TG 17:2_36:4

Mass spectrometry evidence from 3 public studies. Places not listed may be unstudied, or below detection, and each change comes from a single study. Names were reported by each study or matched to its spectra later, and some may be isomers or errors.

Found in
- blood plasma (Homo sapiens): 1 study
- feces (Homo sapiens): 1 study
- blood plasma (Mus musculus): 1 study

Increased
- long-chain triglyceride ketogenic diet vs control diet, in plasma of mice bearing WM47 human melanoma xenografts: 2.1-fold (n=7)